**ATP synthase epsilon chain, chloroplastic (atpE), Phaeodactylum tricornutum**

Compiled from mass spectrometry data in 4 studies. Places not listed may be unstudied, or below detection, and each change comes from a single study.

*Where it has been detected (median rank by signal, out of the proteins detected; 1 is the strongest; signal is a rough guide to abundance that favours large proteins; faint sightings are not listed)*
  cultured cells — no. 490 of 3100 (4 studies, 120 to 1500)
  cultured cells (Phaeodactylum tricornutum with Marinobacter sp.) — no. 720 of 4300 (1 study)
  cultured cells (Phaeodactylum tricornutum with Rhodophyticola sp.) — no. 820 of 4600 (1 study)